Title: TG 16:1_40:2

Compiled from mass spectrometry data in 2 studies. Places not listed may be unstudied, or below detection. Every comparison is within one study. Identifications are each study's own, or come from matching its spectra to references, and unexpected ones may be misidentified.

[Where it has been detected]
liver (Mus musculus) [1 study]
liver tumor (Mus musculus) [1 study]

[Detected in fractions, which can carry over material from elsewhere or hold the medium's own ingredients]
SH-SY5Y cells, endolysosomes (Homo sapiens) [1 study]

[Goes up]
high fat diet vs control diet, both PBS injected [liver of adult male C57BL/6N mice]: 6.7x (n=4)

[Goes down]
tumor vs adjacent liver, high fat diet with diethylnitrosamine [hepatocellular carcinoma tumor tissue of adult male C57BL/6N mice vs liver of adult male C57BL/6N mice]: 2.7x (n=4)